**Bud site selection protein 7 (BUD7) in Saccharomyces cerevisiae**

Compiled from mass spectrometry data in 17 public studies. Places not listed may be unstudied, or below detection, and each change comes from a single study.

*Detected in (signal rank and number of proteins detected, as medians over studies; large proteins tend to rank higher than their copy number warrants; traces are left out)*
- cultured cells	rank 2100 of 4000 (13 studies, middle half 1400 to 2400)

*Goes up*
- tunicamycin (4 h) vs untreated — wild-type Saccharomyces cerevisiae cells grown in SCD medium — 1.8x (n=4)
- Zeocin vs untreated, in wild-type cells — chromatin fraction of alpha-factor G1-arrested Saccharomyces cerevisiae cells — 1.5x (n=3)
- 42 °C for 60 min vs 25 °C, Hsf1-depleted Msn2/4-deleted cells — Saccharomyces cerevisiae cells — quantified only in Mutant pellet 42C (n=3)
- 42 °C for 30 min vs 25 °C, Hsf1-depleted Msn2/4-deleted cells — Saccharomyces cerevisiae anchor-away strain cells — 3x (n=3)

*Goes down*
- Hsf1 depletion with Msn2/Msn4 deletion vs wild type, at 42 °C for 60 min — Saccharomyces cerevisiae cells — quantified only in WT soluble 42C (n=3)

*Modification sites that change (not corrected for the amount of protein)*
- S652 phosphorylation (Q08754): starvation vs exponential growth — Saccharomyces cerevisiae BY4741 cells — 3.7x higher (n=2)